**Macaca mulatta DYNLL1, Dynein light chain [H9H2R0]**

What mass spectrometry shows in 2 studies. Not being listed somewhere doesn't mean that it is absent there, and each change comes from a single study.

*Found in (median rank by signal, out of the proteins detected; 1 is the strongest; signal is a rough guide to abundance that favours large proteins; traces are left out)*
• fallopian tube  no. 230 of 6400 (1 study)
• hypothalamus  no. 340 of 6100 (1 study)
• aortic arch  no. 320 of 4800 (1 study)
• carotid artery  no. 610 of 4500 (1 study)
• superior temporal gyrus  no. 1100 of 6000 (1 study)
• femoral vein  no. 1300 of 3300 (1 study)
• thyroid gland  no. 1600 of 5000 (1 study)
• frontal pole  no. 1900 of 6000 (1 study)
• uterus  no. 2000 of 4800 (1 study)
• pituitary gland  no. 4200 of 7200 (1 study)

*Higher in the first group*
• gestation day 110 vs day 85 [albumin-depleted amniotic fluid from pregnant rhesus macaques]: 2× (n=7)

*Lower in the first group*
• gestation day 135 vs day 110 [albumin-depleted amniotic fluid from pregnant rhesus macaques]: 1.9× (n=7)